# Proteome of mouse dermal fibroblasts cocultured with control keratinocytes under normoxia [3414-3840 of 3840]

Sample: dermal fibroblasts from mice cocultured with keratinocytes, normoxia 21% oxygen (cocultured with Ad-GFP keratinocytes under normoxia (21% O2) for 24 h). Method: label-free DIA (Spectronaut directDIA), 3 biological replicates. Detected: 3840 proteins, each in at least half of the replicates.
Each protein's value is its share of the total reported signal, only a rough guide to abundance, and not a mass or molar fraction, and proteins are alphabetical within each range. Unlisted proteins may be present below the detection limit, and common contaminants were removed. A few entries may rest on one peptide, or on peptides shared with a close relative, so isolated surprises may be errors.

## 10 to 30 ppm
gene_name,protein_id,protein_name
Aatf,Q9JKX4,Protein AATF
Antxr2,Q6DFX2,Anthrax toxin receptor 2
Aoc3,O70423,Amine oxidase [copper-containing] 3
Apoe,P08226,Apolipoprotein E
Arih2,Q9Z1K6,E3 ubiquitin-protein ligase ARIH2
Banf1,O54962,Barrier-to-autointegration factor
Brd2,Q7JJ13,Bromodomain-containing protein 2
C1qtnf6,Q6IR41,Complement C1q tumor necrosis factor-related protein 6
C3,P01027,Complement C3
Cc2d1b,Q8BRN9,Coiled-coil and C2 domain-containing protein 1B
Ccdc102a,Q3TMW1,Coiled-coil domain-containing protein 102A
Cip2a,Q8BWY9,Protein CIP2A
Cmklr1,P97468,Chemerin-like receptor 1
Cnot10,Q8BH15,CCR4-NOT transcription complex subunit 10
Coasy,Q9DBL7,Bifunctional coenzyme A synthase
Ctr9,Q62018,RNA polymerase-associated protein CTR9 homolog
Cuedc2,Q9CXX9,CUE domain-containing protein 2
Dcun1d3,Q8K0V2,DCN1-like protein 3
Ddx50,Q99MJ9,ATP-dependent RNA helicase DDX50
Dock1,Q8BUR4,Dedicator of cytokinesis protein 1
Dohh,Q99LN9,Deoxyhypusine hydroxylase
Dtna,Q9D2N4,Dystrobrevin alpha
Dynlt3,P56387,Dynein light chain Tctex-type 3
Eif2b1,Q99LC8,Translation initiation factor eIF2B subunit alpha
Eml3,Q8VC03,Echinoderm microtubule-associated protein-like 3
Eml4,Q3UMY5,Echinoderm microtubule-associated protein-like 4
Fbln1,Q08879,Fibulin-1
Fbln5,Q9WVH9,Fibulin-5
Fhl5,Q9WTX7,Four and a half LIM domains protein 5
Fhod1,Q6P9Q4,FH1/FH2 domain-containing protein 1
Fmn1,Q05860,Formin-1
Fuca1,Q99LJ1,Tissue alpha-L-fucosidase
Fyn,P39688,Tyrosine-protein kinase Fyn
Get1,Q8K0D7,Guided entry of tail-anchored proteins factor 1
Golga7,Q91W53,Golgin subfamily A member 7
Guk1,Q64520,Guanylate kinase
Gxylt1,Q3UHH8,Glucoside xylosyltransferase 1
Heatr5b,Q8C547,HEAT repeat-containing protein 5B
Hsdl2,Q2TPA8,Hydroxysteroid dehydrogenase-like protein 2
Igf2,P09535,Insulin-like growth factor 2
Ints3,Q7TPD0,Integrator complex subunit 3
Kif3b,Q61771,Kinesin-like protein KIF3B
Mark2,Q05512,Serine/threonine-protein kinase MARK2
Mbd2,Q9Z2E1,Methyl-CpG-binding domain protein 2
Minpp1,Q9Z2L6,Multiple inositol polyphosphate phosphatase 1
Morf4l1,P60762,Mortality factor 4-like protein 1
Mrps25,Q9D125,Small ribosomal subunit protein mS25
Mrps30,Q9D0G0,Large ribosomal subunit protein mL65
Naa30,Q8CES0,N-alpha-acetyltransferase 30
Ncapd2,Q8K2Z4,Condensin complex subunit 1
Nedd1,P33215,Protein NEDD1
Nf1,Q04690,Neurofibromin
Nxf1,Q99JX7,Nuclear RNA export factor 1
Pcm1,Q9R0L6,Pericentriolar material 1 protein
Pde4d,Q01063,"3',5'-cyclic-AMP phosphodiesterase 4D"
Pdzd8,B9EJ80,PDZ domain-containing protein 8
Ppp2r5a,Q6PD03,Serine/threonine-protein phosphatase 2A 56 kDa regulatory subunit alpha isoform
Q9CYI0,Q9CYI0,Protein Njmu-R1
Rab3d,P35276,Ras-related protein Rab-3D
Rit1,P70426,GTP-binding protein Rit1
RO60,O08848,RNA-binding protein Ro60
Rtf2,Q99K95,Replication termination factor 2
Sars2,Q9JJL8,"Serine--tRNA ligase, mitochondrial"
Saysd1,Q8K190,SAYSvFN domain-containing protein 1
Sirpa,P97797,Tyrosine-protein phosphatase non-receptor type substrate 1
Slc29a1,Q9JIM1,Equilibrative nucleoside transporter 1
Slx9,P58468,Ribosome biogenesis protein SLX9 homolog
Sp1,O89090,Transcription factor Sp1
Spag7,Q7TNE3,Sperm-associated antigen 7
Sppl2a,Q9JJF9,Signal peptide peptidase-like 2A
Tbc1d9b,Q5SVR0,TBC1 domain family member 9B
Tdrd3,Q91W18,Tudor domain-containing protein 3
Tjp2,Q9Z0U1,Tight junction protein 2
Trappc5,Q9CQA1,Trafficking protein particle complex subunit 5
Trim29,Q8R2Q0,Tripartite motif-containing protein 29
Uhrf2,Q7TMI3,E3 ubiquitin-protein ligase UHRF2
Usp39,Q3TIX9,Ubiquitin carboxyl-terminal hydrolase 39
Vps41,Q5KU39,Vacuolar protein sorting-associated protein 41 homolog
Wwc2,Q6NXJ0,Protein WWC2
Xab2,Q9DCD2,Pre-mRNA-splicing factor SYF1
Xpo4,Q9ESJ0,Exportin-4
Zeb2,Q9R0G7,Zinc finger E-box-binding homeobox 2
Zfyve1,Q810J8,Zinc finger FYVE domain-containing protein 1

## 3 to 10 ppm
symbol,accession,protein
Aasdhppt,Q9CQF6,L-aminoadipate-semialdehyde dehydrogenase-phosphopantetheinyl transferase
Abat,P61922,"4-aminobutyrate aminotransferase, mitochondrial"
Abcg2,Q7TMS5,Broad substrate specificity ATP-binding cassette transporter ABCG2
Agpat3,Q9D517,1-acyl-sn-glycerol-3-phosphate acyltransferase gamma
Alg3,Q8K2A8,"Dol-P-Man:Man(5)GlcNAc(2)-PP-Dol alpha-1,3-mannosyltransferase"
Amfr,Q9R049,E3 ubiquitin-protein ligase AMFR
Ankle2,Q6P1H6,Ankyrin repeat and LEM domain-containing protein 2
Ankrd40,Q5SUE8,Ankyrin repeat domain-containing protein 40
Anln,Q8K298,Anillin
Aplf,Q9D842,Aprataxin and PNK-like factor
Aqr,Q8CFQ3,RNA helicase aquarius
Arfrp1,Q8BXL7,ADP-ribosylation factor-related protein 1
Arhgap5,P97393,Rho GTPase-activating protein 5
Arhgef5,E9Q7D5,Rho guanine nucleotide exchange factor 5
Arid1a,A2BH40,AT-rich interactive domain-containing protein 1A
Arid2,E9Q7E2,AT-rich interactive domain-containing protein 2
Arvcf,P98203,Splicing regulator ARVCF
Asb6,Q91ZU1,Ankyrin repeat and SOCS box protein 6
Aspscr1,Q8VBT9,Tether containing UBX domain for GLUT4
Atp13a3,Q5XF89,Polyamine-transporting ATPase 13A3
Bcas2,Q9D287,Pre-mRNA-splicing factor SPF27
Bcl10,Q9Z0H7,B-cell lymphoma/leukemia 10
Bod1l,E9Q6J5,Biorientation of chromosomes in cell division protein 1-like 1
Brap,Q99MP8,BRCA1-associated protein
Brcc3,P46737,Lys-63-specific deubiquitinase BRCC36
Cadm3,Q99N28,Cell adhesion molecule 3
Castor1,Q9CWQ8,Cytosolic arginine sensor for mTORC1 subunit 1
Ccdc8,D3YZV8,Coiled-coil domain-containing protein 8 homolog
Ccdc88a,Q5SNZ0,Girdin
Ccdc91,Q9D8L5,Coiled-coil domain-containing protein 91
Ccm2,Q8K2Y9,Cerebral cavernous malformations protein 2 homolog
Cdc27,A2A6Q5,Cell division cycle protein 27 homolog
Cdc42se2,Q8BGH7,CDC42 small effector protein 2
Cdh13,Q9WTR5,Cadherin-13
Cdk12,Q14AX6,Cyclin-dependent kinase 12
Cdkn1a,P39689,Cyclin-dependent kinase inhibitor 1
Cep170b,Q80U49,Centrosomal protein of 170 kDa protein B
Chmp7,Q8R1T1,Charged multivesicular body protein 7
Ciao1,Q99KN2,Probable cytosolic iron-sulfur protein assembly protein CIAO1
Cibar1,Q8BP22,CBY1-interacting BAR domain-containing protein 1
Cks1b,P61025,Cyclin-dependent kinases regulatory subunit 1
Clec2d/Clec2g,Q91V08,C-type lectin domain family 2 member D
Cmtr1,Q9DBC3,Cap-specific mRNA (nucleoside-2'-O-)-methyltransferase 1
Cnot11,Q9CWN7,CCR4-NOT transcription complex subunit 11
Cnot7,Q60809,CCR4-NOT transcription complex subunit 7
Cnpy3,Q9DAU1,Protein canopy homolog 3
Cobll1,Q3UMF0,Cordon-bleu protein-like 1
Cog6,Q8R3I3,Conserved oligomeric Golgi complex subunit 6
Col11a1,Q61245,Collagen alpha-1(XI) chain
Col15a1,O35206,Collagen alpha-1(XV) chain
Commd10,Q8JZY2,COMM domain-containing protein 10
Cops7b,Q8BV13,COP9 signalosome complex subunit 7b
Cox20,Q9D7J4,"Cytochrome c oxidase assembly protein COX20, mitochondrial"
Cox4i2,Q91W29,"Cytochrome c oxidase subunit 4 isoform 2, mitochondrial"
Crat,P47934,Carnitine O-acetyltransferase
Ctcf,Q61164,Transcriptional repressor CTCF
Ctdp1,Q7TSG2,RNA polymerase II subunit A C-terminal domain phosphatase
Ctla2a,P12399,Protein CTLA-2-alpha
Ctu2,Q3U308,Cytoplasmic tRNA 2-thiolation protein 2
Cul7,Q8VE73,Cullin-7
Cux1,P53564,Homeobox protein cut-like 1
Dab2ip,Q3UHC7,Disabled homolog 2-interacting protein
Dcp1a,Q91YD3,mRNA-decapping enzyme 1A
Dcxr,Q91X52,L-xylulose reductase
Ddx24,Q9ESV0,ATP-dependent RNA helicase DDX24
Ddx49,Q4FZF3,Probable ATP-dependent RNA helicase DDX49
Ddx51,Q6P9R1,ATP-dependent RNA helicase DDX51
Dhrs13,Q5SS80,Dehydrogenase/reductase SDR family member 13
Dhx57,Q6P5D3,Putative ATP-dependent RNA helicase DHX57
Dicer1,Q8R418,Endoribonuclease Dicer
Dido1,Q8C9B9,Death-inducer obliterator 1
Dip2a,Q8BWT5,Disco-interacting protein 2 homolog A
Dlg3,P70175,Disks large homolog 3
Dnaaf5,B9EJR8,Dynein axonemal assembly factor 5
Dnaja4,Q9JMC3,DnaJ homolog subfamily A member 4
Dock4,P59764,Dedicator of cytokinesis protein 4
Dph5,Q9CWQ0,Diphthine methyl ester synthase
Dtd1,Q9DD18,D-aminoacyl-tRNA deacylase 1
Efemp1,Q8BPB5,EGF-containing fibulin-like extracellular matrix protein 1
Ehbp1,Q69ZW3,EH domain-binding protein 1
Eif4ebp2,P70445,Eukaryotic translation initiation factor 4E-binding protein 2
Ep400,Q8CHI8,E1A-binding protein p400
Ephb3/Ephb4,P54754,Ephrin type-B receptor 3
Erbin,Q80TH2,Erbin
Exoc6b,A6H5Z3,Exocyst complex component 6B
Eya3,P97480,Protein phosphatase EYA3
Fam107b,Q3TGF2,Protein FAM107B
Fam177a1,Q8BR63,Protein FAM177A1
Fam91a1,Q3UVG3,Protein FAM91A1
Fas,P25446,Tumor necrosis factor receptor superfamily member 6
Fbxo22,Q78JE5,F-box only protein 22
Fcsk,Q7TMC8,L-fucose kinase
Fer,P70451,Tyrosine-protein kinase Fer
Fmo1,P50285,Flavin-containing monooxygenase 1
Fn3krp,Q8K274,Ketosamine-3-kinase
Fuca2,Q99KR8,Plasma alpha-L-fucosidase
Galnt1,O08912,Polypeptide N-acetylgalactosaminyltransferase 1
Gdap2,Q9DBL2,Ganglioside-induced differentiation-associated protein 2
Gipc1,Q9Z0G0,PDZ domain-containing protein GIPC1
Glmn,Q8BZM1,Glomulin
Golga4,Q91VW5,Golgin subfamily A member 4
Golph3l,Q8R088,Golgi phosphoprotein 3-like
Grk6/Grk5,O70293,G protein-coupled receptor kinase 6
H2ax,P27661,Histone H2AX
Heatr6,Q6P1G0,HEAT repeat-containing protein 6
Herc4,Q6PAV2,Probable E3 ubiquitin-protein ligase HERC4
Hmgn3,Q9DCB1,High mobility group nucleosome-binding domain-containing protein 3
Homer3,Q99JP6,Homer protein homolog 3
Ift81,O35594,Intraflagellar transport protein 81 homolog
Igsf10,Q3V1M1,Immunoglobulin superfamily member 10
Ikbkg,O88522,NF-kappa-B essential modulator
Il1rn,P25085,Interleukin-1 receptor antagonist protein
Ilkap,Q8R0F6,Integrin-linked kinase-associated serine/threonine phosphatase 2C
Ipo11,Q8K2V6,Importin-11
Irak3,Q8K4B2,Interleukin-1 receptor-associated kinase 3
Isg20l2,Q3U1G5,Interferon-stimulated 20 kDa exonuclease-like 2
Itga6,Q61739,Integrin alpha-6
Kcmf1,Q80UY2,E3 ubiquitin-protein ligase KCMF1
Kdm3b,Q6ZPY7,Lysine-specific demethylase 3B
Kif3a,P28741,Kinesin-like protein KIF3A
Klc4,Q9DBS5,Kinesin light chain 4
Kntc1,Q8C3Y4,Kinetochore-associated protein 1
Lad1,P57016,Ladinin-1
Limd1,Q9QXD8,LIM domain-containing protein 1
Llgl1,Q80Y17,Lethal(2) giant larvae protein homolog 1
Lonp2,Q9DBN5,"Lon protease homolog 2, peroxisomal"
Lrba,Q9ESE1,Lipopolysaccharide-responsive and beige-like anchor protein
Lrch4,Q921G6,Leucine-rich repeat and calponin homology domain-containing protein 4
Lrrc75a,Q7TSF4,Leucine-rich repeat-containing protein 75A
Lrrfip2,Q91WK0,Leucine-rich repeat flightless-interacting protein 2
Lypd3,Q91YK8,Ly6/PLAUR domain-containing protein 3
Mad1l1,Q9WTX8,Mitotic spindle assembly checkpoint protein MAD1
Man1a1,P45700,"Mannosyl-oligosaccharide 1,2-alpha-mannosidase IA"
Man2c1,Q91W89,Alpha-mannosidase 2C1
Mcfd2,Q8K5B2,Multiple coagulation factor deficiency protein 2 homolog
Meak7,Q8K0P3,MTOR-associated protein MEAK7
Med24,Q99K74,Mediator of RNA polymerase II transcription subunit 24
Megf6,Q80V70,Multiple epidermal growth factor-like domains protein 6
Mettl2,Q8BMK1,tRNA N(3)-cytidine methyltransferase METTL2
Mettl21A,Q9CQL0,Protein N-lysine methyltransferase METTL21A
Mief1,Q8BGV8,Mitochondrial dynamics protein MID51
Mios,Q8VE19,GATOR2 complex protein MIOS
Mki67,E9PVX6,Proliferation marker protein Ki-67
Mlycd,Q99J39,"Malonyl-CoA decarboxylase, mitochondrial"
Mob4,Q6PEB6,MOB-like protein phocein
Mrpl10,Q3TBW2,Large ribosomal subunit protein uL10m
Mrpl32,Q9DCI9,Large ribosomal subunit protein bL32m
Mrpl40,Q9Z2Q5,Large ribosomal subunit protein mL40
Mrpl45,Q9D0Q7,Large ribosomal subunit protein mL45
Mrpl48,Q8JZS9,Large ribosomal subunit protein mL48
Mrtfb,P59759,Myocardin-related transcription factor B
Msto1,Q2YDW2,Protein misato homolog 1
Mtfr1l,Q9CWE0,Mitochondrial fission regulator 1-like
Mthfs,Q9D110,5-formyltetrahydrofolate cyclo-ligase
Mtm1,Q9Z2C5,Myotubularin
Mtor,Q9JLN9,Serine/threonine-protein kinase mTOR
Mycbp2,Q7TPH6,E3 ubiquitin-protein ligase MYCBP2
Naa40,Q8VE10,N-alpha-acetyltransferase 40
Nat10,Q8K224,RNA cytidine acetyltransferase
Ncor2,Q9WU42,Nuclear receptor corepressor 2
Ndufb1,P0DN34,NADH dehydrogenase [ubiquinone] 1 beta subcomplex subunit 1
Ndufb8,Q9D6J5,"NADH dehydrogenase [ubiquinone] 1 beta subcomplex subunit 8, mitochondrial"
Nemf,Q8CCP0,Ribosome quality control complex subunit NEMF
Nhej1,Q3KNJ2,Non-homologous end-joining factor 1
Nkiras2,Q9CR56,NF-kappa-B inhibitor-interacting Ras-like protein 2
Nktr,P30415,NK-tumor recognition protein
Nmd3,Q99L48,60S ribosomal export protein NMD3
Nme3,Q9WV85,Nucleoside diphosphate kinase 3
Npr3,P70180,Atrial natriuretic peptide receptor 3
Nr3c1,P06537,Glucocorticoid receptor
Ntan1,Q64311,Protein N-terminal asparagine amidohydrolase
Nudt18,Q3U2V3,8-oxo-dGDP phosphatase NUDT18
Optn,Q8K3K8,Optineurin
Oxsm,Q9D404,"3-oxoacyl-[acyl-carrier-protein] synthase, mitochondrial"
Papola,Q61183,Poly(A) polymerase alpha
Pappa,Q8R4K8,Pappalysin-1
Pdcl,Q9DBX2,Phosducin-like protein
Pdpk1,Q9Z2A0,3-phosphoinositide-dependent protein kinase 1
Pds5b,Q4VA53,Sister chromatid cohesion protein PDS5 homolog B
Pdzrn3,Q69ZS0,E3 ubiquitin-protein ligase PDZRN3
Pet100,P0DJE0,"Protein PET100 homolog, mitochondrial"
Phf10,Q9D8M7,PHD finger protein 10
Pi4kb,Q8BKC8,Phosphatidylinositol 4-kinase beta
Pik3c3,Q6PF93,Phosphatidylinositol 3-kinase catalytic subunit type 3
Pik3r4,Q8VD65,Phosphoinositide 3-kinase regulatory subunit 4
Pip5k1a,P70182,Phosphatidylinositol 4-phosphate 5-kinase type-1 alpha
Pkd2,O35245,Polycystin-2
Pkp1,P97350,Plakophilin-1
Plau,P06869,Urokinase-type plasminogen activator
Plekhg2,Q6KAU7,Pleckstrin homology domain-containing family G member 2
Polr1c,P52432,DNA-directed RNA polymerases I and III subunit RPAC1
Polr2a,P08775,DNA-directed RNA polymerase II subunit RPB1
Ppcs,Q8VDG5,Phosphopantothenate--cysteine ligase
Ppox,P51175,Protoporphyrinogen oxidase
Ppp4r3b,Q922R5,Serine/threonine-protein phosphatase 4 regulatory subunit 3B
Prmt3,Q922H1,Protein arginine N-methyltransferase 3
Ptk2b,Q9QVP9,Protein-tyrosine kinase 2-beta
Ptpmt1,Q66GT5,Phosphatidylglycerophosphatase and protein-tyrosine phosphatase 1
Pus1,Q9WU56,Pseudouridylate synthase 1 homolog
Q922M7,Q922M7,Ashwin
Qtrt1,Q9JMA2,Queuine tRNA-ribosyltransferase catalytic subunit 1
R3hcc1,Q8BSI6,R3H and coiled-coil domain-containing protein 1
Rab22a,P35285,Ras-related protein Rab-22A
Rab3il1,Q8VDV3,Guanine nucleotide exchange factor for Rab-3A
Rad50,P70388,DNA repair protein RAD50
Raet1a/Raet1b/Raet1c/…,O08602,Retinoic acid early-inducible protein 1-alpha
Ralgapb,Q8BQZ4,Ral GTPase-activating protein subunit beta
Reck,Q9Z0J1,Reversion-inducing cysteine-rich protein with Kazal motifs
Rfc4,Q99J62,Replication factor C subunit 4
Rfc5,Q9D0F6,Replication factor C subunit 5
Rftn2,Q8CHX7,Raftlin-2
Ric3,Q8BPM6,Protein RIC-3
Rilpl1,Q9JJC6,RILP-like protein 1
Riok1,Q922Q2,Serine/threonine-protein kinase RIO1
Ripor1,Q68FE6,Rho family-interacting cell polarization regulator 1
Rlim,Q9WTV7,E3 ubiquitin-protein ligase RLIM
Rmnd5a,Q80YQ8,E3 ubiquitin-protein ligase RMND5A
Rnf14,Q9JI90,E3 ubiquitin-protein ligase RNF14
Rnf170,Q8CBG9,E3 ubiquitin-protein ligase RNF170
Samd9l,Q69Z37,Sterile alpha motif domain-containing protein 9-like
Selenbp1/Selenbp2,P17563,Methanethiol oxidase
Setdb1,O88974,Histone-lysine N-methyltransferase SETDB1
Sirt5,Q8K2C6,"NAD-dependent protein deacylase sirtuin-5, mitochondrial"
Slc25a51,Q5HZI9,Mitochondrial nicotinamide adenine dinucleotide transporter SLC25A51
Slc41a3,Q921R8,Solute carrier family 41 member 3
Slc43a2,Q8CGA3,Large neutral amino acids transporter small subunit 4
Slc4a7,Q8BTY2,Sodium bicarbonate cotransporter 3
Sltm,Q8CH25,SAFB-like transcription modulator
Smarcad1,Q04692,SWI/SNF-related matrix-associated actin-dependent regulator of chromatin subfamily A containing DEAD/H box 1
Smndc1,Q8BGT7,Survival of motor neuron-related-splicing factor 30
Snai1,Q02085,Zinc finger protein SNAI1
Sp3,O70494,Transcription factor Sp3
Srfbp1,Q9CZ91,Serum response factor-binding protein 1
Srgap2,Q91Z67,SLIT-ROBO Rho GTPase-activating protein 2
Stag1,Q9D3E6,Cohesin subunit SA-1
Steap1,Q9CWR7,STEAP1 protein
Stx17,Q9D0I4,Syntaxin-17
Sun1,Q9D666,SUN domain-containing protein 1
Syap1,Q9D5V6,Synapse-associated protein 1
Tacc1,Q6Y685,Transforming acidic coiled-coil-containing protein 1
Tbc1d10a,P58802,TBC1 domain family member 10A
Tbc1d10b,Q8BHL3,TBC1 domain family member 10B
Tbc1d22a,Q8R5A6,TBC1 domain family member 22A
Tbl3,Q8C4J7,Transducin beta-like protein 3
Tfrc,Q62351,Transferrin receptor protein 1
Tgfb2,P27090,Transforming growth factor beta-2 proprotein
Tmem38b,Q9DAV9,Trimeric intracellular cation channel type B
Tmem98,Q91X86,Transmembrane protein 98
Tmsb4x,P20065,Thymosin beta-4
Tnfrsf23,Q9ER63,Tumor necrosis factor receptor superfamily member 23
Tnrc6b,Q8BKI2,Trinucleotide repeat-containing gene 6B protein
Tom1l1,Q923U0,TOM1-like protein 1
Tomm7,Q9D173,Mitochondrial import receptor subunit TOM7 homolog
Tor2a,P0C7W3,Prosalusin
Traf2,P39429,TNF receptor-associated factor 2
Trappc11,B2RXC1,Trafficking protein particle complex subunit 11
Trappc12,Q8K2L8,Trafficking protein particle complex subunit 12
Trim56,Q80VI1,E3 ubiquitin-protein ligase TRIM56
Trmt10c,Q3UFY8,tRNA methyltransferase 10 homolog C
Trmt1l,A2RSY6,tRNA (guanine(27)-N(2))-dimethyltransferase
Trmt6,Q8CE96,tRNA (adenine(58)-N(1))-methyltransferase non-catalytic subunit TRM6
Tspan7,Q62283,Tetraspanin-7
Tssc4,Q9JHE7,U5 small nuclear ribonucleoprotein TSSC4
Txndc15,Q6P6J9,Thioredoxin domain-containing protein 15
Uaca,Q8CGB3,Uveal autoantigen with coiled-coil domains and ankyrin repeats
Ubr5,Q80TP3,E3 ubiquitin-protein ligase UBR5
Ubxn7,Q6P5G6,UBX domain-containing protein 7
Uchl1,Q9R0P9,Ubiquitin carboxyl-terminal hydrolase isozyme L1
Uckl1,Q91YL3,Uridine-cytidine kinase-like 1
Usf2,Q64705,Upstream stimulatory factor 2
Usp24,B1AY13,Ubiquitin carboxyl-terminal hydrolase 24
Usp25,P57080,Ubiquitin carboxyl-terminal hydrolase 25
Utp3,Q9JI13,Something about silencing protein 10
Virma,A2AIV2,Protein virilizer homolog
Vps37a,Q8CHS8,Vacuolar protein sorting-associated protein 37A
Vps4a,Q8VEJ9,Vacuolar protein sorting-associated protein 4A
Vps50,Q8CI71,Syndetin
Vps52,Q8C754,Vacuolar protein sorting-associated protein 52 homolog
Wdfy3,Q6VNB8,WD repeat and FYVE domain-containing protein 3
Wdr46,Q9Z0H1,WD repeat-containing protein 46
Wdr75,Q3U821,WD repeat-containing protein 75
Wdtc1,Q80ZK9,WD and tetratricopeptide repeats protein 1
Wwp2,Q9DBH0,NEDD4-like E3 ubiquitin-protein ligase WWP2
Yaf2,Q99LW6,YY1-associated factor 2
Zdhhc21,Q9D270,Palmitoyltransferase ZDHHC21
Zer1,Q80ZJ6,Protein zer-1 homolog
Zfand2b,Q91X58,AN1-type zinc finger protein 2B
Zfp2/Znf182,P08043,Zinc finger protein ZFP2
Znf143,O70230,Zinc finger protein 143
Znf511,Q6P0X2,Zinc finger protein 511
Znf598,Q80YR4,E3 ubiquitin-protein ligase ZNF598
Znf740,Q6NZQ6,Zinc finger protein 740
Zng1,Q8VEH6,Zinc-regulated GTPase metalloprotein activator 1
Zswim8,Q3UHH1,Zinc finger SWIM domain-containing protein 8

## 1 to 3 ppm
gene,protein_id,protein
Abca1,P41233,Phospholipid-transporting ATPase ABCA1
Akap9,Q70FJ1,A-kinase anchor protein 9
Apaf1,O88879,Apoptotic protease-activating factor 1
Brat1,Q8C3R1,Integrator complex assembly factor BRAT1
Cdan1,Q8CC12,Codanin-1
Cfap36,Q8C6E0,Cilia- and flagella-associated protein 36
Cygb,Q9CX80,Cytoglobin
Ddx47,Q9CWX9,Probable ATP-dependent RNA helicase DDX47
Dop1a,Q8BL99,Protein DOP1A
Farp2,Q91VS8,"FERM, ARHGEF and pleckstrin domain-containing protein 2"
Fbh1,Q8K2I9,F-box DNA helicase 1
Frs2,Q8C180,Fibroblast growth factor receptor substrate 2
Fst,P47931,Follistatin
Hdac4,Q6NZM9,Histone deacetylase 4
Htatsf1,Q8BGC0,17S U2 SnRNP complex component HTATSF1
Itgb6,Q9Z0T9,Integrin beta-6
Jam2,Q9JI59,Junctional adhesion molecule B
Ldb3,Q9JKS4,LIM domain-binding protein 3
Mrpl30,Q9D7N6,Large ribosomal subunit protein uL30m
Mrps10,Q80ZK0,Small ribosomal subunit protein uS10m
Ncoa3,O09000,Nuclear receptor coactivator 3
Ndfip2,Q91ZP6,NEDD4 family-interacting protein 2
Osbpl3,Q9DBS9,Oxysterol-binding protein-related protein 3
Pald1,P70261,Paladin
Pbx1,P41778,Pre-B-cell leukemia transcription factor 1
Phaf1,Q922R1,Phagosome assembly factor 1
Phf11,A6H5X4,PHD finger protein 11
Ppil3,Q9D6L8,Peptidyl-prolyl cis-trans isomerase-like 3
Rrp8,Q9DB85,Ribosomal RNA-processing protein 8
Scarf2,P59222,Scavenger receptor class F member 2
Senp8,Q9D2Z4,Sentrin-specific protease 8
Sephs2,P97364,"Selenide, water dikinase 2"
Sfswap,Q3USH5,"Splicing factor, suppressor of white-apricot homolog"
Slc39a6,Q8C145,Zinc transporter ZIP6
Stx16,Q8BVI5,Syntaxin-16
Tbcc,Q8VCN9,Tubulin-specific chaperone C
Tcp11l2,Q8K1H7,T-complex protein 11-like protein 2
Trim41,Q5NCC3,E3 ubiquitin-protein ligase TRIM41
Tsc1,Q9EP53,Hamartin
Znf503,Q7TMA2,Zinc finger protein 503
Zyg11b,Q3UFS0,Protein zyg-11 homolog B

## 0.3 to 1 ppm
gene,accession,description
Cry1/Cry2,P97784,Cryptochrome-1
Cxxc5,Q91WA4,CXXC-type zinc finger protein 5
Dnajc17,Q91WT4,DnaJ homolog subfamily C member 17
Dtnb,O70585,Dystrobrevin beta
Frmd6,Q8C0V9,FERM domain-containing protein 6
Lrrk2,Q5S006,Leucine-rich repeat serine/threonine-protein kinase 2
Nelfcd,Q922L6,Negative elongation factor D
Pxdc1,Q8JZU6,PX domain-containing protein 1
Tnfrsf10b,Q9QZM4,Tumor necrosis factor receptor superfamily member 10B